TGGT1_209985 (cAMP-dependent protein kinase) in Toxoplasma gondii

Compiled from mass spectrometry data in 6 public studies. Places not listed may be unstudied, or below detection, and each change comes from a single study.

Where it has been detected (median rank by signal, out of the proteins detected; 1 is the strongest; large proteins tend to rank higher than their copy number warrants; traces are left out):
- tachyzoites	rank 840 of 4400 (3 studies, 750 to 2300)
- cultured cells	rank 1400 of 2600 (1 study)

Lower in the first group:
- 1% oxygen vs 21% oxygen, in parasites with wild-type TgPRO — Toxoplasma gondii tachyzoites (RH dKU80 background) complemented with TgPRO, grown in human fibroblasts and isolated — 2× (n=3)
- 1% oxygen vs 21% oxygen, in parasites with RNA-binding-deficient TgPRO mutant — Toxoplasma gondii tachyzoites (RH dKU80 background) complemented with TgPRO, grown in human fibroblasts and isolated — 1.5× (n=3)

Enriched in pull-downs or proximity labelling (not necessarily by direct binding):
- SDHB-HA pull-down vs QCR2-HA pull-down — anti-HA immunoprecipitations from Toxoplasma gondii tachyzoites — 9.6× (n=4)